C4B63_2g305 Uncharacterized protein, Trypanosoma cruzi

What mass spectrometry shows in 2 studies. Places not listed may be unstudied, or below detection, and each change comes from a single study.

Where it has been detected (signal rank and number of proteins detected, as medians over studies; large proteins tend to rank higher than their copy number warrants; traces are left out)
  trypomastigotes — rank 930 of 2300 (1 study)
  cultured cells (Trypanosoma cruzi with Rattus norvegicus) — rank 2000 of 3100 (1 study)
  cultured cells — rank 2200 of 3200 (1 study)

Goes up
  metacyclic trypomastigotes vs epimastigotes [Trypanosoma cruzi Sylvio X10 metacyclic trypomastigotes purified from culture vs Trypanosoma cruzi Sylvio X10 epimastigotes from axenic culture]: 1.9x (n=4)
  amastigotes vs epimastigotes [Trypanosoma cruzi Sylvio X10 amastigotes purified from infected H9-C2 cardiomyocyte cultures vs Trypanosoma cruzi Sylvio X10 epimastigotes from axenic culture]: 2.1x (n=4)
  cell-derived trypomastigotes vs epimastigotes [Trypanosoma cruzi Sylvio X10 cell culture-derived trypomastigotes from infected H9-C2 cardiomyocyte cultures vs Trypanosoma cruzi Sylvio X10 epimastigotes from axenic culture]: 2.4x (n=4)